# Detergent-extractable proteome of post-mortem human hippocampal CA1 from non-demented donors (RIPA extract) (rows 1–593 of 4151)

Hippocampal CA1 tissue from donors without dementia was first extracted with a mild, detergent-free buffer. The remaining material was then extracted with RIPA buffer. This buffer contains Triton X-100 and deoxycholate, so it releases membrane-embedded and complex-bound proteins that the first step leaves behind.

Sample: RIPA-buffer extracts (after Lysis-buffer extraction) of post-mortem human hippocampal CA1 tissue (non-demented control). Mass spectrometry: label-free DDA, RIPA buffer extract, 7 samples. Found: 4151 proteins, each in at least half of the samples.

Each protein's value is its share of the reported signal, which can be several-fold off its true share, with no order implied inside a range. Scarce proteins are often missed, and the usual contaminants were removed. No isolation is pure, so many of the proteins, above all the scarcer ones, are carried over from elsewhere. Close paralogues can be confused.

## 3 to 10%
symbol	name
BASP1	Brain acid soluble protein 1
CALM3	Calmodulin-3
MBP	Myelin basic protein

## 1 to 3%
gene_name	name
GAPDH	Glyceraldehyde-3-phosphate dehydrogenase
GFAP	Glial fibrillary acidic protein
MAP2	Microtubule-associated protein 2
NCAM1	Neural cell adhesion molecule 1
NEFM	Neurofilament medium polypeptide
SPTAN1	Spectrin alpha chain, non-erythrocytic 1
TALDO1	Transaldolase

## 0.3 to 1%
symbol	protein_name
AHNAK	Neuroblast differentiation-associated protein AHNAK
ALDOA	Fructose-bisphosphate aldolase A
ALDOC	Fructose-bisphosphate aldolase C
ALPL	Alkaline phosphatase, tissue-nonspecific isozyme
ATP1B1	Sodium/potassium-transporting ATPase subunit beta-1
ATP5F1A	ATP synthase F(1) complex subunit alpha, mitochondrial
ATP5F1B	ATP synthase F(1) complex subunit beta, mitochondrial
ATP5IF1	ATPase inhibitor, mitochondrial
CKMT1A	Creatine kinase U-type, mitochondrial
CPPED1	Serine/threonine-protein phosphatase CPPED1
CTSD	Cathepsin D
DLD	Dihydrolipoyl dehydrogenase, mitochondrial
DLST	Dihydrolipoyllysine-residue succinyltransferase component of 2-oxoglutarate dehydrogenase complex, mitochondrial
GAP43	Neuromodulin
HP	Haptoglobin
HSP90B1	Endoplasmin
MAP1A	Microtubule-associated protein 1A
MAP1B	Microtubule-associated protein 1B
MAPT	Microtubule-associated protein tau
MARCKS	Myristoylated alanine-rich C-kinase substrate
MT3	Metallothionein-3
PACSIN1	Protein kinase C and casein kinase substrate in neurons protein 1
PEBP1	Phosphatidylethanolamine-binding protein 1
PKM	Pyruvate kinase PKM
PLEC	Plectin
PLP1	Myelin proteolipid protein
PSAP	Prosaposin
RAPH1	Ras-associated and pleckstrin homology domains-containing protein 1
RTN4	Reticulon-4
SNAP25	Synaptosomal-associated protein 25
SPTBN1	Spectrin beta chain, non-erythrocytic 1
STIP1	Stress-induced-phosphoprotein 1
STX1A	Syntaxin-1A
STX1B	Syntaxin-1B
SYN1	Synapsin-1
TPPP	Tubulin polymerization-promoting protein
UQCRH	Cytochrome b-c1 complex subunit 6, mitochondrial
VIM	Vimentin
YWHAZ	14-3-3 protein zeta/delta

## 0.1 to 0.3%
gene_name	description
ACTR3	Actin-related protein 3
ADD1	Alpha-adducin
AGL	Glycogen debranching enzyme
AHCYL1	S-adenosylhomocysteine hydrolase-like protein 1
AHNAK2	Protein AHNAK2
AKAP12	A-kinase anchor protein 12
ALDH9A1	4-trimethylaminobutyraldehyde dehydrogenase
AMPH	Amphiphysin
ANK2	Ankyrin-2
APOE	Apolipoprotein E
ATP1A3	Sodium/potassium-transporting ATPase subunit alpha-3
ATP5F1D	ATP synthase F(1) complex subunit delta, mitochondrial
ATP5PD	ATP synthase peripheral stalk subunit d, mitochondrial
ATP5PF	ATP synthase peripheral stalk subunit F6, mitochondrial
ATP6V1E1	V-type proton ATPase subunit E 1
BCAS1	Breast carcinoma-amplified sequence 1
BIN1	Myc box-dependent-interacting protein 1
BSN	Protein bassoon
CADM2	Cell adhesion molecule 2
CAND1	Cullin-associated NEDD8-dissociated protein 1
CD47	Leukocyte surface antigen CD47
CD9	CD9 antigen
CEND1	Cell cycle exit and neuronal differentiation protein 1
CFL1	Cofilin-1
CISD1	CDGSH iron-sulfur domain-containing protein 1
CKB	Creatine kinase B-type
CLTA	Clathrin light chain A
CLTB	Clathrin light chain B
CNDP2	Cytosolic non-specific dipeptidase
CNP	2',3'-cyclic-nucleotide 3'-phosphodiesterase
CNTN1	Contactin-1
COX4I1	Cytochrome c oxidase subunit 4 isoform 1, mitochondrial
COX5A	Cytochrome c oxidase subunit 5A, mitochondrial
COX5B	Cytochrome c oxidase subunit 5B, mitochondrial
CPLX2	Complexin-2
CYCS	Cytochrome c
DCXR	L-xylulose reductase
DECR1	2,4-dienoyl-CoA reductase [(3E)-enoyl-CoA-producing], mitochondrial
DNAJC5	DnaJ homolog subfamily C member 5
DPP6	A-type potassium channel modulatory protein DPP6
DPYSL2	Dihydropyrimidinase-related protein 2
EEA1	Early endosome antigen 1
ENO1	Alpha-enolase
EPB41L2	Band 4.1-like protein 2
EPB41L3	Band 4.1-like protein 3
EPHX1	Epoxide hydrolase 1
FABP3	Fatty acid-binding protein, heart
GNAO1	Guanine nucleotide-binding protein G(o) subunit alpha
GOT1	Aspartate aminotransferase, cytoplasmic
GOT2	Aspartate aminotransferase, mitochondrial
GPD2	Glycerol-3-phosphate dehydrogenase, mitochondrial
GPM6A	Neuronal membrane glycoprotein M6-a
GPRIN1	G protein-regulated inducer of neurite outgrowth 1
GSS	Glutathione synthetase
HABP2	Factor VII-activating protease
HEPACAM	Hepatic and glial cell adhesion molecule
HK1	Hexokinase-1
HSPD1	60 kDa heat shock protein, mitochondrial
HSPE1	10 kDa heat shock protein, mitochondrial
INA	Alpha-internexin
KRT18	Keratin, type I cytoskeletal 18
KTN1	Kinectin
L1CAM	Neural cell adhesion molecule L1
LDHA	L-lactate dehydrogenase A chain
LDHB	L-lactate dehydrogenase B chain
LGALS1	Galectin-1
LMNA	Prelamin-A/C
LSAMP	Limbic system-associated membrane protein
LY6H	Lymphocyte antigen 6H
MAOB	Amine oxidase [flavin-containing] B
MAP4	Microtubule-associated protein 4
MAP6	Microtubule-associated protein 6
MARCKSL1	MARCKS-related protein
MDH2	Malate dehydrogenase, mitochondrial
NCAM2	Neural cell adhesion molecule 2
NDUFS6	NADH dehydrogenase [ubiquinone] iron-sulfur protein 6, mitochondrial
NEFL	Neurofilament light polypeptide
NFASC	Neurofascin
NHERF1	Na(+)/H(+) exchange regulatory cofactor NHE-RF1
NPTN	Neuroplastin
NRGN	Neurogranin
P4HB	Protein disulfide-isomerase
PALM	Paralemmin-1
PARK7	Parkinson disease protein 7
PGK1	Phosphoglycerate kinase 1
PREP	Prolyl endopeptidase
PROM1	Prominin-1
PTMS	Parathymosin
PTPRZ1	Receptor-type tyrosine-protein phosphatase zeta
PYGB	Glycogen phosphorylase, brain form
RNPEP	Aminopeptidase B
RPS8	Small ribosomal subunit protein eS8
RRBP1	Ribosome-binding protein 1
RTN1	Reticulon-1
SCG3	Secretogranin-3
SET	Protein SET
SIRPA	Tyrosine-protein phosphatase non-receptor type substrate 1
SKP1	S-phase kinase-associated protein 1
SLC1A2	Excitatory amino acid transporter 2
SNCA	Alpha-synuclein
SNCG	Gamma-synuclein
SOD1	Superoxide dismutase [Cu-Zn]
SRSF6	Serine/arginine-rich splicing factor 6
STMN1	Stathmin
SYNM	Synemin
SZRD1	SUZ RNA-binding domain-containing
TACC2	Transforming acidic coiled-coil-containing protein 2
TKT	Transketolase
TMSB4X	Thymosin beta-4
TNR	Tenascin-R
TPI1	Triosephosphate isomerase
TPM1	Tropomyosin alpha-1 chain
TPM3	Tropomyosin alpha-3 chain
TPM4	Tropomyosin alpha-4 chain
TUBA1A	Tubulin alpha-1A chain
TXN	Thioredoxin
UCHL1	Ubiquitin carboxyl-terminal hydrolase isozyme L1
VCAN	Versican core protein
VCP	Transitional endoplasmic reticulum ATPase
VSNL1	Visinin-like protein 1
VTI1B	Vesicle transport through interaction with t-SNAREs homolog 1B
YWHAE	14-3-3 protein epsilon

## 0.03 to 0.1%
gene	protein_name
AARS1	Alanine--tRNA ligase, cytoplasmic
ABAT	4-aminobutyrate aminotransferase, mitochondrial
ABLIM1	Actin-binding LIM protein 1
ABRAXAS2	BRISC complex subunit Abraxas 2
ACAD9	Complex I assembly factor ACAD9, mitochondrial
ACADVL	Very long-chain specific acyl-CoA dehydrogenase, mitochondrial
ACE	Angiotensin-converting enzyme
ACO2	Aconitate hydratase, mitochondrial
ACTB	Actin, cytoplasmic 1
ACTN4	Alpha-actinin-4
ADD2	Beta-adducin
ADD3	Gamma-adducin
ADIRF	Adipogenesis regulatory factor
ADSL	Adenylosuccinate lyase
AGO1	Protein argonaute-1
AHCY	Adenosylhomocysteinase
AIFM1	Apoptosis-inducing factor 1, mitochondrial
AK1	Adenylate kinase isoenzyme 1
AKR7A2	Aflatoxin B1 aldehyde reductase member 2
ALCAM	CD166 antigen
ALDH16A1	Aldehyde dehydrogenase family 16 member A1
ALDH1A1	Aldehyde dehydrogenase 1A1
ALDH5A1	Succinate-semialdehyde dehydrogenase, mitochondrial
AMER2	APC membrane recruitment protein 2
ANXA6	Annexin A6
API5	Apoptosis inhibitor 5
APOA1	Apolipoprotein A-I
APP	Amyloid-beta precursor protein
AQP4	Aquaporin-4
ASRGL1	Isoaspartyl peptidase/L-asparaginase
ATP1A1	Sodium/potassium-transporting ATPase subunit alpha-1
ATP1A2	Sodium/potassium-transporting ATPase subunit alpha-2
ATP1B2	Sodium/potassium-transporting ATPase subunit beta-2
ATP5F1C	ATP synthase F(1) complex subunit gamma, mitochondrial
ATP5F1EP2	ATP synthase subunit epsilon-like protein, mitochondrial
ATP5PB	ATP synthase peripheral stalk subunit b, mitochondrial
ATP5PO	ATP synthase peripheral stalk subunit OSCP, mitochondrial
ATP6V1A	V-type proton ATPase catalytic subunit A
ATP6V1B2	V-type proton ATPase subunit B, brain isoform
ATP6V1G2	V-type proton ATPase subunit G 2
ATXN2L	Ataxin-2-like protein
BAG3	BAG family molecular chaperone regulator 3
BAG6	Large proline-rich protein BAG6
BCAN	Brevican core protein
BCAP31	B-cell receptor-associated protein 31
BSG	Basigin
C3	Complement C3
CA2	Carbonic anhydrase 2
CACNA2D1	Voltage-dependent calcium channel subunit alpha-2/delta-1
CADM1	Cell adhesion molecule 1
CADM3	Cell adhesion molecule 3
CADM4	Cell adhesion molecule 4
CALR	Calreticulin
CANX	Calnexin
CAP1	Adenylyl cyclase-associated protein 1
CAST	Calpastatin
CAT	Catalase
CAV1	Caveolin-1
CCDC51	Mitochondrial potassium channel
CCT4	T-complex protein 1 subunit delta
CCT8	T-complex protein 1 subunit theta
CD44	CD44 antigen
CD59	CD59 glycoprotein
CD81	CD81 antigen
CDC37	Hsp90 co-chaperone Cdc37
CHGB	Secretogranin-1
CHL1	Neural cell adhesion molecule L1-like protein
CHMP4B	Charged multivesicular body protein 4b
CHMP6	Charged multivesicular body protein 6
CKAP4	Cytoskeleton-associated protein 4
CLDN11	Claudin-11
CLIP2	CAP-Gly domain-containing linker protein 2
CLPTM1	Putative lipid scramblase CLPTM1
CLTC	Clathrin heavy chain 1
CLU	Clusterin
CNTNAP1	Contactin-associated protein 1
COX6B1	Cytochrome c oxidase subunit 6B1
COX6C	Cytochrome c oxidase subunit 6C
CRMP1	Dihydropyrimidinase-related protein 1
CROCC	Rootletin
CRYAA	Alpha-crystallin A chain
CRYAB	Alpha-crystallin B chain
CRYBA1	Beta-crystallin A3
CRYM	Ketimine reductase mu-crystallin
CTNNA1	Catenin alpha-1
CTTN	Src substrate cortactin
DAG1	Dystroglycan 1
DBI	Acyl-CoA-binding protein
DBN1	Drebrin
DBNL	Drebrin-like protein
DCTN2	Dynactin subunit 2
DDAH1	N(G),N(G)-dimethylarginine dimethylaminohydrolase 1
DDX1	ATP-dependent RNA helicase DDX1
DES	Desmin
DHX9	ATP-dependent RNA helicase A
DLAT	Dihydrolipoyllysine-residue acetyltransferase component of pyruvate dehydrogenase complex, mitochondrial
DMTN	Dematin
DPP10	Inactive dipeptidyl peptidase 10
DPYSL3	Dihydropyrimidinase-related protein 3
DYNC1H1	Cytoplasmic dynein 1 heavy chain 1
EEF1B2	Elongation factor 1-beta
EEF2	Elongation factor 2
ENO2	Gamma-enolase
ERMN	Ermin
ETFDH	Electron transfer flavoprotein-ubiquinone oxidoreductase, mitochondrial
EZR	Ezrin
FABP5	Fatty acid-binding protein 5
FABP7	Fatty acid-binding protein, brain
FAM162A	Protein FAM162A
FAM171A2	Protein FAM171A2
FH	Fumarate hydratase, mitochondrial
FKBP3	Peptidyl-prolyl cis-trans isomerase FKBP3
FLNA	Filamin-A
FSCN1	Fascin
G6PD	Glucose-6-phosphate 1-dehydrogenase
GATD3B	Putative glutamine amidotransferase-like class 1 domain-containing protein 3B, mitochondrial
GDA	Guanine deaminase
GDI1	Rab GDP dissociation inhibitor alpha
GDI2	Rab GDP dissociation inhibitor beta
GGACT	Gamma-glutamylaminecyclotransferase
GLUL	Glutamine synthetase
GMFB	Glia maturation factor beta
GNB1	Guanine nucleotide-binding protein G(I)/G(S)/G(T) subunit beta-1
GNG10	Guanine nucleotide-binding protein G(I)/G(S)/G(O) subunit gamma-10
GNG2	Guanine nucleotide-binding protein G(I)/G(S)/G(O) subunit gamma-2
GPI	Glucose-6-phosphate isomerase
GPX1	Glutathione peroxidase 1
GSN	Gelsolin
H1-2	Histone H1.2
H4C1	Histone H4
HADHB	Trifunctional enzyme subunit beta, mitochondrial
HAPLN2	Hyaluronan and proteoglycan link protein 2
HBS1L	HBS1-like protein
HINT1	Adenosine 5'-monophosphoramidase HINT1
HMGB1	High mobility group protein B1
HMGB2	High mobility group protein B2
HNRNPC	Heterogeneous nuclear ribonucleoproteins C1/C2
HNRNPD	Heterogeneous nuclear ribonucleoprotein D0
HNRNPDL	Heterogeneous nuclear ribonucleoprotein D-like
HNRNPK	Heterogeneous nuclear ribonucleoprotein K
HNRNPU	Heterogeneous nuclear ribonucleoprotein U
HPCAL1	Hippocalcin-like protein 1
HPRT1	Hypoxanthine-guanine phosphoribosyltransferase
HSP90AA1	Heat shock protein HSP 90-alpha
HSPA4	Heat shock 70 kDa protein 4
HSPA4L	Heat shock 70 kDa protein 4L
HSPA5	Endoplasmic reticulum chaperone BiP
HSPA8	Heat shock cognate 71 kDa protein
HSPA9	Stress-70 protein, mitochondrial
HSPB1	Heat shock protein beta-1
HSPB8	Heat shock protein beta-8
HSPH1	Heat shock protein 105 kDa
HYOU1	Hypoxia up-regulated protein 1
ICAM5	Intercellular adhesion molecule 5
IGSF8	Immunoglobulin superfamily member 8
IL6ST	Interleukin-6 receptor subunit beta
IMMT	MICOS complex subunit MIC60
IMPA1	Inositol monophosphatase 1
JAM3	Junctional adhesion molecule C
KBTBD11	Kelch repeat and BTB domain-containing protein 11
KIAA1217	Sickle tail protein homolog
KIAA1671	Uncharacterized protein KIAA1671
LAP3	Cytosol aminopeptidase
LASP1	LIM and SH3 domain protein 1
LETM1	Mitochondrial proton/calcium exchanger protein
LGALS3BP	Galectin-3-binding protein
LHPP	Phospholysine phosphohistidine inorganic pyrophosphate phosphatase
LMNB2	Lamin-B2
LRP1	Prolow-density lipoprotein receptor-related protein 1
LRRC8A	Volume-regulated anion channel subunit LRRC8A
MAG	Myelin-associated glycoprotein
MAPRE2	Microtubule-associated protein RP/EB family member 2
MCRIP1	Mapk-regulated corepressor-interacting protein 1
MDH1	Malate dehydrogenase, cytoplasmic
ME3	NADP-dependent malic enzyme, mitochondrial
MOG	Myelin-oligodendrocyte glycoprotein
MRPL39	Large ribosomal subunit protein mL39
MSN	Moesin
MYH14	Myosin-14
MYH9	Myosin-9
NAPG	Gamma-soluble NSF attachment protein
NCALD	Neurocalcin-delta
NCAN	Neurocan core protein
NCL	Nucleolin
NCS1	Neuronal calcium sensor 1
NDRG2	Protein NDRG2
NDUFA13	NADH dehydrogenase [ubiquinone] 1 alpha subcomplex subunit 13
NDUFA4	Cytochrome c oxidase subunit NDUFA4
NDUFA7	NADH dehydrogenase [ubiquinone] 1 alpha subcomplex subunit 7
NDUFAB1	Acyl carrier protein, mitochondrial
NDUFS4	NADH dehydrogenase [ubiquinone] iron-sulfur protein 4, mitochondrial
NDUFV3	NADH dehydrogenase [ubiquinone] flavoprotein 3, mitochondrial
NECTIN1	Nectin-1
NEFH	Neurofilament heavy polypeptide
NES	Nestin
NME1	Nucleoside diphosphate kinase A
NMT1	Glycylpeptide N-tetradecanoyltransferase 1
NNT	NAD(P) transhydrogenase, mitochondrial
NPEPPS	Puromycin-sensitive aminopeptidase
NPM1	Nucleophosmin
NPTX1	Neuronal pentraxin-1
NPTXR	Neuronal pentraxin receptor
NQO1	NAD(P)H dehydrogenase [quinone] 1
NRCAM	Neuronal cell adhesion molecule
NTM	Neurotrimin
NUCB1	Nucleobindin-1
OMG	Oligodendrocyte-myelin glycoprotein
OPALIN	Opalin
OPCML	Opioid-binding protein/cell adhesion molecule
OXR1	Oxidation resistance protein 1
PCBP4	Poly(rC)-binding protein 4
PCDH1	Protocadherin-1
PCLO	Protein piccolo
PCSK1N	ProSAAS
PDCD5	Programmed cell death protein 5
PDIA3	Protein disulfide-isomerase A3
PDXK	Pyridoxal kinase
PEA15	Astrocytic phosphoprotein PEA-15
PFDN2	Prefoldin subunit 2
PFKP	ATP-dependent 6-phosphofructokinase, platelet type
PGRMC1	Membrane-associated progesterone receptor component 1
PHB1	Prohibitin 1
PHB2	Prohibitin-2
PLIN3	Perilipin-3
PPIA	Peptidyl-prolyl cis-trans isomerase A
PPP1R12A	Protein phosphatase 1 regulatory subunit 12A
PPP3CA	Protein phosphatase 3 catalytic subunit alpha
PPP3R1	Calcineurin subunit B type 1
PRDX1	Peroxiredoxin-1
PRDX2	Peroxiredoxin-2
PRDX6	Peroxiredoxin-6
PRKCSH	Glucosidase 2 subunit beta
PRKDC	DNA-dependent protein kinase catalytic subunit
PRRT2	Proline-rich transmembrane protein 2
PSMA1	Proteasome subunit alpha type-1
PSMA2	Proteasome subunit alpha type-2
PSMA4	Proteasome subunit alpha type-4
PSMB1	Proteasome subunit beta type-1
PSMB5	Proteasome subunit beta type-5
PSMD2	26S proteasome non-ATPase regulatory subunit 2
PTGDS	Prostaglandin-H2 D-isomerase
PURA	Transcriptional activator protein Pur-alpha
PVALB	Parvalbumin alpha
PYGL	Glycogen phosphorylase, liver form
RABEP1	Rab GTPase-binding effector protein 1
RAD23B	UV excision repair protein RAD23 homolog B
RDX	Radixin
REEP5	Receptor expression-enhancing protein 5
RPL11	Large ribosomal subunit protein uL5
RPLP2	Large ribosomal subunit protein P2
RPS28	Small ribosomal subunit protein eS28
RTN3	Reticulon-3
RTRAF	RNA transcription, translation and transport factor protein
S100A13	Protein S100-A13
S100B	Protein S100-B
SCARB2	Lysosome membrane protein 2
SCG2	Secretogranin-2
SDHA	Succinate dehydrogenase [ubiquinone] flavoprotein subunit, mitochondrial
SEPTIN2	Septin-2
SEPTIN7	Septin-7
SEPTIN9	Septin-9
SERPINA1	Alpha-1-antitrypsin
SERPINB6	Serpin B6
SFXN3	Sideroflexin-3
SGIP1	SH3-containing GRB2-like protein 3-interacting protein 1
SH3BGRL	Adapter SH3BGRL
SH3BGRL3	SH3 domain-binding glutamic acid-rich-like protein 3
SIRT2	NAD-dependent protein deacetylase sirtuin-2
SLC1A3	Excitatory amino acid transporter 1
SLC3A2	Amino acid transporter heavy chain SLC3A2
SLC44A1	Choline transporter-like protein 1
SNAP91	Clathrin coat assembly protein AP180
SNCB	Beta-synuclein
SOD2	Superoxide dismutase [Mn], mitochondrial
ST13	Hsc70-interacting protein
STX12	Syntaxin-12
STX7	Syntaxin-7
STXBP1	Syntaxin-binding protein 1
SYNJ1	Synaptojanin-1
SYNPO	Synaptopodin
SYP	Synaptophysin
SYT1	Synaptotagmin-1
TAGLN3	Transgelin-3
TBCA	Tubulin-specific chaperone A
TBCB	Tubulin-folding cofactor B
TF	Serotransferrin
THY1	Thy-1 membrane glycoprotein
TIMM10	Mitochondrial import inner membrane translocase subunit Tim10
TLN1	Talin-1
TLN2	Talin-2
TNC	Tenascin
TPD52	Tumor protein D52
TPD52L2	Tumor protein D54
TPPP3	Tubulin polymerization-promoting protein family member 3
UBE2L3	Ubiquitin-conjugating enzyme E2 L3
UBE2N	Ubiquitin-conjugating enzyme E2 N
UGP2	UTP--glucose-1-phosphate uridylyltransferase
UQCRB	Cytochrome b-c1 complex subunit 7
UQCRFS1	Cytochrome b-c1 complex subunit Rieske, mitochondrial
VAMP2	Vesicle-associated membrane protein 2
VAPA	Vesicle-associated membrane protein-associated protein A
VAPB	Vesicle-associated membrane protein-associated protein B/C
VAT1	Synaptic vesicle membrane protein VAT-1 homolog
VCL	Vinculin
VDAC1	Non-selective voltage-gated ion channel VDAC1
VDAC2	Non-selective voltage-gated ion channel VDAC2
VGF	Neurosecretory protein VGF
WDR1	WD repeat-containing protein 1
WIPF2	WAS/WASL-interacting protein family member 2
YWHAG	14-3-3 protein gamma

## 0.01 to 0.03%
gene_name	protein_name
A2M	Alpha-2-macroglobulin
AAK1	AP2-associated protein kinase 1
ACOT7	Cytosolic acyl coenzyme A thioester hydrolase
AOC3	Amine oxidase [copper-containing] 3
APOO	MICOS complex subunit MIC26
ARHGAP32	Rho GTPase-activating protein 32
ARPC1A	Actin-related protein 2/3 complex subunit 1A
ATP6V0A1	V-type proton ATPase 116 kDa subunit a 1
BRK1	Protein BRICK1
C1QBP	Complement component 1 Q subcomponent-binding protein, mitochondrial
CAMKV	CaM kinase-like vesicle-associated protein
CBR1	Carbonyl reductase [NADPH] 1
CCT2	T-complex protein 1 subunit beta
CCT6A	T-complex protein 1 subunit zeta
CFB	Complement factor B
COMT	Catechol O-methyltransferase
CPSF1	Cleavage and polyadenylation specificity factor subunit 1
CRABP1	Cellular retinoic acid-binding protein 1
CS	Citrate synthase, mitochondrial
DCLK1	Serine/threonine-protein kinase DCLK1
DCTN1	Dynactin subunit 1
DIABLO	Diablo IAP-binding mitochondrial protein
DKK3	Dickkopf-related protein 3
DNAJC11	DnaJ homolog subfamily C member 11
DNPEP	Aspartyl aminopeptidase
DPYSL4	Dihydropyrimidinase-related protein 4
EDF1	Endothelial differentiation-related factor 1
EIF4B	Eukaryotic translation initiation factor 4B
EMC7	Endoplasmic reticulum membrane protein complex subunit 7
EPB41L1	Band 4.1-like protein 1
FGB	Fibrinogen beta chain
GABARAPL2	Gamma-aminobutyric acid receptor-associated protein-like 2
GABRA1	Gamma-aminobutyric acid receptor subunit alpha-1
GANAB	Neutral alpha-glucosidase AB
GDAP1	Ganglioside-induced differentiation-associated protein 1
GLO1	Lactoylglutathione lyase
GLUD1	Glutamate dehydrogenase 1, mitochondrial
GNG7	Guanine nucleotide-binding protein G(I)/G(S)/G(O) subunit gamma-7
GPX4	Phospholipid hydroperoxide glutathione peroxidase GPX4
GRB2	Growth factor receptor-bound protein 2
HADHA	Trifunctional enzyme subunit alpha, mitochondrial
HNRNPM	Heterogeneous nuclear ribonucleoprotein M
HPX	Hemopexin
ITGB1	Integrin beta-1
KGD4	Alpha-ketoglutarate dehydrogenase component 4
KHSRP	Far upstream element-binding protein 2
LMAN2	Vesicular integral-membrane protein VIP36
LMNB1	Lamin-B1
MAGI1	Membrane-associated guanylate kinase, WW and PDZ domain-containing protein 1
MAOA	Amine oxidase [flavin-containing] A
ME1	NADP-dependent malic enzyme
MFGE8	Lactadherin
MVP	Major vault protein
MYG1	MYG1 exonuclease
NAPB	Beta-soluble NSF attachment protein
NAXD	ATP-dependent (S)-NAD(P)H-hydrate dehydratase
NAXE	NAD(P)H-hydrate epimerase
NDUFA5	NADH dehydrogenase [ubiquinone] 1 alpha subcomplex subunit 5
NDUFS2	NADH dehydrogenase [ubiquinone] iron-sulfur protein 2, mitochondrial
NDUFS3	NADH dehydrogenase [ubiquinone] iron-sulfur protein 3, mitochondrial
NDUFV2	NADH dehydrogenase [ubiquinone] flavoprotein 2, mitochondrial
NEDD8	Ubiquitin-like protein NEDD8
NENF	Neudesin
NHERF2	Na(+)/H(+) exchange regulatory cofactor NHE-RF2
NHLRC2	NHL repeat-containing protein 2
NONO	Non-POU domain-containing octamer-binding protein
NSFL1C	NSFL1 cofactor p47
NUCKS1	Nuclear ubiquitous casein and cyclin-dependent kinase substrate 1
OCIAD1	OCIA domain-containing protein 1
PCCA	Propionyl-CoA carboxylase alpha chain, mitochondrial
PDAP1	28 kDa heat- and acid-stable phosphoprotein
PDHA1	Pyruvate dehydrogenase E1 component subunit alpha, somatic form, mitochondrial
PFKM	ATP-dependent 6-phosphofructokinase, muscle type
PGM2	Phosphopentomutase
PLIN4	Perilipin-4
PMP2	Myelin P2 protein
PNP	Purine nucleoside phosphorylase
PRNP	Major prion protein
PSAT1	Phosphoserine aminotransferase
PSMA3	Proteasome subunit alpha type-3
PSMA6	Proteasome subunit alpha type-6
PTGR1	Prostaglandin reductase 1
PTMA	Prothymosin alpha
QNG1	Queuosine 5'-phosphate N-glycosylase/hydrolase
RAB10	Ras-related protein Rab-10
RIMS1	Regulating synaptic membrane exocytosis protein 1
RLBP1	Retinaldehyde-binding protein 1
RPS25	Small ribosomal subunit protein eS25
SAG	S-arrestin
SELENBP1	Methanethiol oxidase
SEPTIN8	Septin-8
SERBP1	SERPINE1 mRNA-binding protein 1
SF3B1	Splicing factor 3B subunit 1
SH3GL2	Endophilin-A1
SORBS1	Sorbin and SH3 domain-containing protein 1
SORBS2	Sorbin and SH3 domain-containing protein 2
SORD	Sorbitol dehydrogenase
SPECC1	Cytospin-B
SSB	Lupus La protein
TFG	Protein TFG
TGM2	Protein-glutamine gamma-glutamyltransferase 2
TJP2	Tight junction protein 2
TMOD2	Tropomodulin-2
TPP2	Tripeptidyl-peptidase 2
TRIM26	Tripartite motif-containing protein 26
TTC1	Tetratricopeptide repeat protein 1
UQCRC1	Cytochrome b-c1 complex subunit 1, mitochondrial
VLDLR	Very low-density lipoprotein receptor
WDR44	WD repeat-containing protein 44
WIPF3	WAS/WASL-interacting protein family member 3
YWHAB	14-3-3 protein beta/alpha
YWHAQ	14-3-3 protein theta

Values are each protein's share of total measured intensity, not absolute amounts. Myelin basic protein leads the list, and the myelin proteolipid PLP1 also ranks high, as expected for a detergent extract of tissue that includes white-matter fibres. Presynaptic proteins (SNAP25, syntaxins 1A and 1B, synapsin-1) and ATP synthase subunits are prominent alongside GFAP and neuronal cytoskeletal proteins.